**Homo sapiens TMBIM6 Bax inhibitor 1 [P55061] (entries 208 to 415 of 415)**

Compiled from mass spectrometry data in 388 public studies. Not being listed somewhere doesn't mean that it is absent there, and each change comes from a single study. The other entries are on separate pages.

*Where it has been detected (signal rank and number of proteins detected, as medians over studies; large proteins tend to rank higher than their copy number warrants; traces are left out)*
- Panc 10.05 cells	#3800 of 5500 (1 study)
- heart left ventricle	#3800 of 5500 (1 study)
- skin tumor	#4200 of 6500 (1 study)
- SD-1 cells	#3900 of 5700 (1 study)
- SU.86.86 cells	#4600 of 7900 (1 study)
- brain	#4100 of 6300 (1 study)
- valve interstitial cells	#4500 of 7600 (1 study)
- EOL-1 cells	#4000 of 5900 (1 study)
- PSN1 cells	#4900 of 8900 (1 study)
- MM6 cells	#4000 of 5900 (1 study)
- ME-1 cells	#4000 of 5800 (1 study)
- Merkel cell carcinoma xenograft tumor (Homo sapiens with Mus musculus)	#5400 of 11000 (1 study)
- RCC4 cells	#4200 of 6300 (1 study)
- HEK293T cells	#4700 of 7800 (7 studies, 4300 to 5400)
- synovial fibroblasts	#4100 of 6000 (1 study)
- HMy2.C1R cells	#4700 of 7700 (1 study)
- iPSC-derived neuronal cells	#4700 of 7600 (1 study)
- 1BR3-hTERT cells	#4600 of 7400 (1 study)
- head and neck squamous cell carcinoma tumor	#5100 of 9200 (1 study)
- SET-2 cells	#4100 of 5900 (1 study)
- OCI-AML3 cells	#4200 of 6000 (1 study)
- SH-SY5Y cells	#5200 of 8900 (6 studies, 3500 to 6500)
- BE(2)-C cells	#4700 of 7400 (1 study)
- lung	#5000 of 8300 (2 studies, 3300 to 6600)
- glioblastoma	#5000 of 8300 (2 studies, 4400 to 5700)
- SW620 cells	#4500 of 6500 (1 study)
- colon goblet cells	#4600 of 6800 (1 study)
- gastric cancer cell lines	#4800 of 7500 (1 study)
- HAP1 cells	#4900 of 7800 (4 studies, 3600 to 5500)
- pericytes (Homo sapiens with Human immunodeficiency virus 1 with Severe acute respiratory syndrome coronavirus 2)	#4500 of 6500 (1 study)
- SNU-C5 cells (Homo sapiens with Escherichia coli)	#5400 of 9100 (1 study)
- leukemic stem/progenitor cells	#5000 of 7800 (1 study)
- 293T cells (Homo sapiens with Severe acute respiratory syndrome coronavirus 2)	#5000 of 7600 (1 study)
- SNU-C5 cells	#5100 of 8000 (1 study)
- 293T cells	#5100 of 7600 (1 study)
- SK-MEL-28 cells	#6200 of 11000 (1 study)
- kidney tubular epithelial cells	#5900 of 9200 (1 study)
- iPSC-derived neural cells	#5600 of 8300 (1 study)
- LS180 cells	#6400 of 11000 (1 study)
- 1321N1 cells	#6500 of 11000 (1 study)
- D283 Med cells	#6400 of 9600 (1 study)

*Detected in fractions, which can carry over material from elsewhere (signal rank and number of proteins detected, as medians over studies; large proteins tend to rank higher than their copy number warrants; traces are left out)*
- IMR-90 cells, insoluble fraction	#280 of 7300 (1 study)
- U2OS cells, mitochondrial membranes	#270 of 3600 (1 study)
- HEK293T cells, REEP5-positive ER membrane vesicles	#380 of 3700 (1 study)
- SHEP21N cells, membranes	#630 of 3200 (1 study)
- P493-6 cells, membranes	#640 of 2700 (1 study)
- fibroblasts, mitochondria-enriched membranes	#720 of 3100 (1 study)
- liver, microsomes	#920 of 3800 (1 study)
- glioblastoma cells, mitochondria-associated membranes	#1400 of 7500 (1 study)
- HEK293F cells, microsomes	#930 of 3500 (1 study)
- IMR-90 cells, soluble fraction	#1500 of 7100 (1 study)
- NB-EBC1 cells, plasma membrane	#1400 of 5000 (1 study)
- SK-N-BE(2)-C cells, plasma membrane	#1400 of 4900 (1 study)

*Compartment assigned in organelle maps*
- endoplasmic reticulum, including peroxisome	HCC827 cells, NCI-H322 cells
- endoplasmic reticulum	liver, HEK293 cells
- Golgi apparatus, including endosome and lysosome (UniProt gives endoplasmic reticulum)	U251 cells

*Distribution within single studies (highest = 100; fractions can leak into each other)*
- prostate cancer cell lines 100, upper aerodigestive tract cancer cell lines 85, biliary tract cancer cell lines 62, kidney cancer cell lines 59, down to haematopoietic and lymphoid cancer cell lines 20
- MCF7 cells 100, HCC70 cells 94, LCC2 cells 68, SK-BR-3 cells 57, down to BT-549 cells 36
- T47D cells 100, MCF7 cells 62, HCC38 cells 57, HCC1419 cells 43, down to HCC1143 cells 25
- hepatocytes 100, Kupffer cells 97, hepatic stellate cells 51, liver sinusoidal endothelial cells 16
- MM1 cells 100, ML-2 cells 73, THP-1 cells 68, Mono-Mac-6 cells 59, down to SKM-1 cells 14
- RPMI-7951 cells 100, SH-4 cells 92, G-361 cells 47, SK-MEL-1 cells 46, down to A375 cells 40
- TALL-104 cells 100, COG-LL-332h cells 71, COG-LL-394h cells 69, COG-LL-355h cells 59, down to TANOUE cells 20
- KYSE-270 cells 100, TT cells 47, SU.86.86 cells 40, COR-L24 cells 11
- CAL-33 cells 100, SK-N-AS cells 66, Jurkat cells 51, HEK293T cells 47
- stromal vascular fraction 100, white adipose tissue 53, adipocytes 49
- Hep3B cells 100, HLE cells 92, PLC/PRF/5 cells 78, SNU-182 cells 74, down to HepG2 cells 27
- A431 cells 100, MCF7 cells 78, SK-MEL-2 cells 54, K562 cells 52, down to BLM cells 31
- HPAC cells 100, Panc 10.05 cells 46, AsPC-1 cells 22, PANC-1 cells 9, down to MIA PaCa-2 cells 8
- Hep3B cells 100, HLE cells 92, PLC/PRF/5 cells 78, SNU-182 cells 73, down to HepG2 cells 27
- fractions of HEK293T cells: REEP5-positive ER membrane vesicles 100, microsomes 5, whole 1
- fractions of MDA-MB-231 cells: motile vesicles 100, blebbisomes 40, large extracellular vesicles 35, small extracellular vesicles 3

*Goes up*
- 22Rv1 prostate cancer cells vs benign RWPE-1 cells, both in MEM [human 22Rv1 prostate cancer cells vs human RWPE-1 benign prostate epithelial cells]: 2.4-fold (n=3)
- riboflavin-deficient vs 1 µM riboflavin medium, 96 h [human A375 melanoma cells]: 1.8-fold (n=5)
- riboflavin-deficient vs 1 µM riboflavin medium, 144 h [human A375 melanoma cells]: 3.3-fold (n=5)
- osteogenic induction for 14 days vs growth medium (day 0), mock control cells [human ASC/TERT1 adipose-derived mesenchymal stem cells carrying an empty vector]: 5.2-fold (n=3)
- Torin plus ATR inhibitor vs Torin alone [cultured human cells (FamC set)]: 1.6-fold (n=4)
- embryoid body differentiation vs undifferentiated stem cells [embryoid bodies differentiated from human HS980 embryonic stem cells vs human HS980 embryonic stem cells]: 1.4-fold (n=3)
- CB039 (24 h) vs DMSO [human HCT-116 colon cancer cells]: 1.6-fold (n=4)
- MG132 vs untreated, in wild type [cytosolic fraction of human HEK293 cells]: quantified only in WT MG132 (n=3)
- MG132 vs untreated, in Tim8b knockout [cytosolic fraction of human HEK293 cells]: quantified only in Tim8b KO MG132 (n=3)
- MG132 vs untreated, in wild type [human HEK293 cells]: 4.7-fold (n=3)
- COX6B1 knockout vs wild type [human HEK293 cells]: 2.1-fold (n=3)
- ATP5F1B knockout vs wild type [human HEK293 cells]: 2.9-fold (n=3)
- SDHA knockout vs control [human HEK293 cells]: 2.4-fold (n=3)
- hypoxia (1% O2, 1 week) vs normoxia (21% O2) [human HEK293 wild-type cells]: 1.6-fold (n=3)
- MG132 (20 µM, 4 h) vs untreated [human HEK293 Flp-In T-REx cells expressing PSMA4-miniTurbo]: 3.1-fold (n=4)
- chronic heat stress 39 °C for 1 day vs 37 °C, wild type [human HEK293T cells]: 2.3-fold (n=3)
- chronic heat stress 39 °C for 4 days vs 37 °C, wild type [human HEK293T cells]: 2.7-fold (n=3)
- chronic heat stress 39 °C for 1 day vs 37 °C, Hsp90α knockout [human HEK293T cells]: 2.2-fold (n=3)
- chronic heat stress 39 °C for 4 days vs 37 °C, Hsp90α knockout [human HEK293T cells]: 2.6-fold (n=3)
- chronic heat stress 39 °C for 4 days vs 37 °C, Hsp90β knockout [human HEK293T cells]: 1.7-fold (n=3)
- DMAC1 knockout vs wild type [human HEK293T cells]: 2.2-fold (n=3)
- NDUFA8 knockout vs wild type [human HEK293T cells]: 2.3-fold (n=3)
- NDUFAF1 knockout vs wild type [human HEK293T cells]: 1.9-fold (n=3)
- NDUFAF4 knockout vs wild type [human HEK293T cells]: 2.1-fold (n=3); this study has 5 more such comparisons
- cysteine-free medium vs complete medium (24 h) [human HEK293T cells]: 1.9-fold (n=4)
- MG132 vs DMSO in complete medium [human HEK293T cells]: quantified only in MG132 complete (n=4)
- sodium butyrate (0.5 mM, 5 days) vs undifferentiated [human HL-60 clone 15 cells]: 1.9-fold (n=4)
- PHD2 and GSTP1 double knockout vs control [human HT29 colorectal cancer cells]: 1.9-fold (n=3)
- 8 uM Bortezomib (4 h) vs untreated, proliferative cells [human IMR90 lung fibroblasts]: 1.7-fold (n=4)
- 8 uM Bortezomib (4 h) vs untreated, senescent cells [human IMR90 lung fibroblasts]: 1.7-fold (n=4)
- day 6 vs day 0 of neuronal differentiation [H9 human embryonic stem cells differentiating into induced neurons by NGN2 induction]: 1.5-fold (n=2)
- day 7 of neuronal differentiation vs undifferentiated iPSCs [human KOLF2.1J iPSCs differentiated into neurons in culture]: 2.1-fold (n=5)
- day 4 of differentiation vs day 0 iPSCs [human Ff-I01 iPSCs differentiated into hepatocyte-like cells in 2D culture]: 1.4-fold (n=2)
- day 7 of differentiation vs day 0 iPSCs [human Ff-I01 iPSCs differentiated into hepatocyte-like cells in 2D culture]: 2.7-fold (n=3)
- day 9 of differentiation vs day 0 iPSCs [human Ff-I01 iPSCs differentiated into hepatocyte-like cells in 2D culture]: 2.6-fold (n=3)
- day 11 of differentiation vs day 0 iPSCs [human Ff-I01 iPSCs differentiated into hepatocyte-like cells in 2D culture]: 3.3-fold (n=3); this study has 3 more such comparisons
- PMA vs untreated, in SNORD127-inactivated cells [human K562 cells with SNORD127 gene inactivated]: 1.8-fold (n=3)
- PMA vs untreated, in SNORD91A-inactivated cells [human K562 cells with SNORD91A gene inactivated]: 1.6-fold (n=4)
- PUM2 siRNA vs non-targeting siRNA [human KGN granulosa tumor cells]: 1.6-fold (n=3)
- LNCaP prostate cancer cells vs benign RWPE-1 cells, both in MEM [human LNCaP prostate cancer cells vs human RWPE-1 benign prostate epithelial cells]: 1.8-fold (n=3)
- CL1-5 cell line vs CL1-0 cell line [membrane proteins from human lung adenocarcinoma cell lines]: 5.2-fold (n=3)
- STARD7 shRNA knockdown vs control shRNA [human MCF7 breast cancer cells]: 2.2-fold (n=3)
- Melbourne Medium vs conventional DMEM, both in 2D culture [human MDA-MB-231 breast cancer cells]: 1.9-fold (n=4)
- PS-341 (bortezomib, 24 h) vs untreated [naive T cells from human blood, rested in culture for 24 h]: 4.8-fold (n=3)
- IFN-γ (48 h) vs no IFN-γ, both with PTP4A1 siRNA [human NCI-H1944 lung adenocarcinoma cells]: 1.8-fold (n=3)
- 100 nM carfilzomib (4 h) vs DMSO [human OPM2 multiple myeloma cells]: 5.1-fold (n=3)
- 3 nM carfilzomib (16 h) vs DMSO [human OPM2 multiple myeloma cells]: 2-fold (n=3)
- long-term zinc treatment vs untreated [human PC-3 prostate cancer cells]: 3-fold (n=3)
- hypoxia vs normoxia, both at pH 7.4 [human SW1222 colorectal cancer cells]: 3.2-fold (n=3)
- hypoxia vs normoxia, both at pH 6.4 [human SW1222 colorectal cancer cells]: 3.8-fold (n=3)
- acidic pH 6.4 vs pH 7.4, both in hypoxia [human SW1222 colorectal cancer cells]: 1.9-fold (n=3)
- PMA-differentiated M0 macrophages vs undifferentiated THP-1 monocytes [PMA-differentiated human THP-1 macrophages vs human THP-1 cells]: 4.1-fold (n=3)
- 2% DMSO vs N2B27 medium without DMSO [human naive pluripotent stem cells differentiated in 2D culture toward trophectoderm]: 2.3-fold
- temozolomide for 6 days vs untreated [human U251 glioblastoma cells under continuous temozolomide treatment]: 2.3-fold (n=5)
- temozolomide for 10 days vs untreated [human U251 glioblastoma cells under continuous temozolomide treatment]: 2.1-fold (n=5)
- CPSF6 knockdown vs non-silencing control, both at 37 °C [human U-2 OS osteosarcoma cells]: 1.9-fold (n=4)
- CPSF6 knockdown vs non-silencing control, both at 32 °C [human U-2 OS osteosarcoma cells]: 2.5-fold (n=4)
- CPSF6 knockdown vs non-silencing control, both at 39 °C [human U-2 OS osteosarcoma cells]: 2-fold (n=4)
- TBXT-inhibiting DARPin D4 vs control DARPin E3_5, both with non-targeting sgRNA [human UM-Chor1 chordoma cells expressing Cas9]: 1.9-fold (n=3)

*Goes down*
- IFN-beta deltaS13 10x vs mock [human A549 lung epithelial cells carrying an ISG15-promoter Renilla reporter (AIR cells)]: 1.5-fold (n=3)
- SARS-CoV-2 infection vs mock infection, both with DMSO [human A549-hACE2 cells]: 1.5-fold (n=2)
- LPS (24 h) vs untreated [differentiated polarized monolayers of human ARPE-19 cells]: 1.3-fold (n=3)
- ancestral SARS-CoV-2 (3 days) vs UV-inactivated ancestral virus [human Calu-3 lung adenocarcinoma cells]: 2.6-fold (n=3)
- ancestral SARS-CoV-2 (3 days) vs not infected [human Calu-3 lung adenocarcinoma cells]: 2.6-fold (n=3)
- alpha variant SARS-CoV-2 (3 days) vs not infected [human Calu-3 lung adenocarcinoma cells]: 3.4-fold (n=3)
- ancestral SARS-CoV-2 (7 days) vs UV-inactivated ancestral virus [human Calu-3 lung adenocarcinoma cells]: 1.9-fold (n=3); this study has 2 more such comparisons
- STBD1 siRNA knockdown vs control siRNA [human clear cell renal cell carcinoma (ccRCC) cell line cells]: 1.7-fold (n=3)
- luminespib vs DMSO [CT5-3hTERT cancer-associated fibroblast spheroids]: 1.7-fold (n=3)
- 100 µM vemurafenib vs DMSO control (1 h) [cultured human dermal microvascular endothelial cells from foreskin]: 2.5-fold (n=3)
- 14 days of differentiation (PBS) vs undifferentiated [human neural stem cells differentiated in culture for 14 days vs human neural stem cells in culture]: 3.1-fold (n=3)
- rosiglitazone vs solvent control [adipocytes differentiated in culture from stromal vascular fraction cells of human subcutaneous adipose tissue]: 2.3-fold (n=7)
- orthochromatic stage vs polychromatophilic stage [FACS-sorted erythroid cells from in vitro differentiation of human CD34+ hematopoietic stem and progenitor cells]: 1.6-fold (n=4)
- 5 µM FRB44 vs untreated [patient-derived GNS166 glioma stem cells cultured as adherent neural stem cell cultures]: 2.5-fold (n=4)
- 5 µM FRB56 vs untreated [patient-derived GNS166 glioma stem cells cultured as adherent neural stem cell cultures]: 2.2-fold (n=4)
- auxin-induced UPF1 depletion (12 h) vs DMSO [human HCT116 cells with auxin-inducible degron-tagged UPF1]: 1.5-fold (n=3)
- HNF4A DNA-binding domain deletion vs wild type, at day 9 [hepatic progenitor cells (day 9 of differentiation) derived from human embryonic stem cells]: 1.6-fold (n=4)
- HNF4A DNA-binding domain deletion vs wild type, at day 16 [immature hepatocytes (day 16 of differentiation) derived from human embryonic stem cells]: 2.1-fold (n=4)
- narciclasine (24 h) vs DMSO [human HMC3 microglial cells]: 2.5-fold (n=3)
- CD44 siRNA knockdown vs control [human Hs578T breast cancer cells]: 1.5-fold (n=3)
- elesclomol with CuCl2 vs vehicle (DMSO) [human HT-1080 fibrosarcoma cells]: 1.7-fold (n=3)
- RSL3 vs vehicle (DMSO) [human HT-1080 fibrosarcoma cells]: 2-fold (n=3)
- MERS-CoV infection (24 h) vs mock [human Huh7 hepatoma cells]: 1.6-fold (n=3)
- Zika virus infection vs mock, in empty-vector control cells [human Huh7.5 hepatoma cells transduced with lentivirus]: quantified only in control mock (n=4)
- dengue virus 2 infection vs mock, in empty-vector control cells [human Huh7.5 hepatoma cells transduced with lentivirus]: quantified only in control mock (n=5)
- Inflachromene (5 days) vs untreated [proliferative early-passage human IMR90 lung fibroblasts]: 2.3-fold (n=3)
- serum starvation (0.01% FBS, 1 day) vs complete medium [proliferative early-passage human IMR90 lung fibroblasts]: 5.4-fold (n=3)
- Torin vs untreated, in quintuple ER-phagy receptor knockout [day-12 induced neurons derived from human H9 embryonic stem cells]: 1.5-fold (n=3)
- day 7 of neuronal induction vs undifferentiated iPSCs [human iPSC-derived cells carrying doxycycline-inducible NGN2, cultured feeder-free]: 1.9-fold (n=3)
- day 34 vs day 22 of differentiation [kidney organoids differentiated from human induced pluripotent stem cells]: 2-fold (n=3)
- differentiation day 1 (24 h) vs proliferating myoblasts (day -1) [immortalized human KM155C25 skeletal muscle satellite cells]: 1.8-fold (n=3)
- differentiation day 2 (48 h) vs proliferating myoblasts (day -1) [immortalized human KM155C25 skeletal muscle satellite cells]: 2.2-fold (n=3)
- differentiation day 3 (72 h) vs proliferating myoblasts (day -1) [immortalized human KM155C25 skeletal muscle satellite cells]: 3.6-fold (n=3)
- differentiation day 4 (96 h) vs proliferating myoblasts (day -1) [immortalized human KM155C25 skeletal muscle satellite cells]: 4.5-fold (n=3)
- hepatocellular carcinoma tumor vs adjacent non-tumor tissue [liver tissue from patients with hepatocellular carcinoma]: 2.3-fold (n=124)
- 10 nM R1881 vs ethanol vehicle [human LNCaP cells grown in charcoal-stripped serum medium]: 1.6-fold (n=3)
- compound T (48 h) vs DMSO [human LNCaP cells]: 2.3-fold (n=3)
- FGF2 (24 h) vs control [human MCF-7 breast cancer cells]: 2.1-fold (n=3)
- FGF4 (24 h) vs control [human MCF-7 breast cancer cells]: 1.8-fold (n=3)
- long-term estrogen-deprived (LTED) vs parental, both serum-starved and unstimulated [human MCF7 breast cancer cells]: 2.2-fold (n=3)
- CP-456773 (125 µg/mL, 24 h) vs untreated [human MOLM-13 acute myeloid leukemia cells]: 1.4-fold (n=3)
- 100 nM crenolanib vs DMSO control [human MOLM-14 acute myeloid leukemia cells]: 1.8-fold (n=3)
- M1 polarization (LPS + IFN-gamma) vs M2 polarization (IL-4 + IL-13) [in vitro polarized macrophages derived from blood monocytes of healthy donors]: 2.5-fold (n=3)
- extracellular ORF8 (12 h) vs mock [human monocyte-derived M1 macrophages (M-CSF differentiated, then LPS and IFN-γ for 2 days)]: 1.5-fold (n=3)
- IFN-γ (24 h) vs no IFN-γ, both with negative control siRNA [human NCI-H1944 lung adenocarcinoma cells]: 1.5-fold (n=3)
- 5 uM brequinar (7 days) vs DMSO [human PaTu-8902 pancreatic cancer cells]: 1.5-fold (n=3)
- PC3 prostate cancer cells vs benign RWPE-1 cells, both in MEM [human PC3 prostate cancer cells vs human RWPE-1 benign prostate epithelial cells]: 2.4-fold (n=3)
- β-boswellic acid (50 µM, 48 h) vs untreated [human PC-3 prostate cancer cells]: 1.7-fold (n=3)
- diclofenac (6 h) vs untreated [primary human hepatocytes in culture]: 3.9-fold (n=3)
- interleukin-6 plus diclofenac vs interleukin-6 alone (6 h) [primary human hepatocytes in culture]: 4-fold (n=3)
- KSFM vs MEM culture medium in RWPE-1 cells [human RWPE-1 benign prostate epithelial cells]: 1.7-fold (n=3)
- 10 µM TBBPA vs DMSO (4 days) [in vitro differentiated human SGBS adipocytes]: 4.7-fold (n=4)
- 10 µM TBBPS vs DMSO (4 days) [in vitro differentiated human SGBS adipocytes]: 2.1-fold (n=4)
- 10 µM TCBPA vs DMSO (4 days) [in vitro differentiated human SGBS adipocytes]: 3.6-fold (n=4)
- 10 µM TCBPS vs DMSO (4 days) [in vitro differentiated human SGBS adipocytes]: 1.7-fold (n=4); this study has 2 more such comparisons
- differentiation for 10 days vs undifferentiated, wild type [human SH-SY5Y neuroblastoma cells]: 2.2-fold (n=3)
- 2-bromopalmitate vs DMSO vehicle [PMA-differentiated human THP-1 macrophages stimulated with LPS and IFNγ for 3 h]: 6.2-fold (n=3)
- Nutlin-3a (24 h) vs DMSO, in RFX7 knock-out cells [human U2OS osteosarcoma cells]: 1.5-fold (n=10)
- EL133 vs DMSO [human U2OS cells]: 1.6-fold (n=4)
- Bardoxolone vs DMSO [human U2OS cells]: 2.3-fold (n=4)

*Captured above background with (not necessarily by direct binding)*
- APEX2-ILK induced vs not induced [streptavidin pull-downs of BN2-labeled proteins from human cells with doxycycline-inducible APEX2-ILK]: 2.3-fold (n=3)
- TXNDC15-GFP pull-down vs control IP [GFP pull-downs from human cultured epithelial cells]: 5.6-fold (n=2)
- SLC4A4 pull-down vs GFP alone [StrepTactin pull-downs from doxycycline-induced human HEK 293 cells overexpressing a Strep-HA-tagged bait]: quantified only in SLC4A4 (n=2)
- FLAG-USP19 pull-down vs FLAG-MXRA8 pull-down [anti-FLAG pull-downs from human HEK293T cells]: 6.3-fold (n=4)

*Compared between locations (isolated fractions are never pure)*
- primary adipocytes vs stromal vascular fraction [Homo sapiens]: 2-fold lower (n=7)
- membrane/organelle fraction vs cytosol, resting cells [Homo sapiens CD4+ T cells]: 6.3-fold higher (n=3)
- foreskin fibroblasts vs H9 embryonic stem cells [Homo sapiens]: 1.3-fold higher (n=3)
- microsomes vs cell lysate [human HEK293T cells expressing cleavable epitope-tagged REEP5]: 3.2-fold higher (n=3)
- HepG2 cells vs PH5CH hepatocytes [Homo sapiens]: 2.6-fold lower (n=3)
- hiPS cells vs HEK293 cells, both carrying inducible KRAB-dCas9 [Homo sapiens]: 3.3-fold higher (n=3)
- liver sinusoidal endothelial cells vs hepatocytes [Homo sapiens]: 6.3-fold lower (n=3)
- MoVes vs small EVs [extracellular vesicles from human MDA-MB-231 breast cancer cells]: 36-fold higher (n=3)
- nucleus vs whole cell input [human neural stem cells]: 1.7-fold higher (n=4)
- islets vs exocrine tissue, non-pregnant [Homo sapiens]: 1.8-fold lower (n=6)
- whole adipose tissue vs stromal vascular fraction [Homo sapiens]: 1.7-fold lower (n=7)

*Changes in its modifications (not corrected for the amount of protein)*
- K7 ubiquitination (GlyGly-Lys) (P55061): SARS-CoV-2 infection (24 h) vs mock [human A549-ACE2 cells]: 2.4-fold lower (n=4)
- K7 ubiquitylation (GlyGly on lysine) (P55061): atrial fibrillation vs sinus rhythm [left atrial appendage tissue of patients undergoing cardiac valve surgery]: 2.1-fold higher (n=3)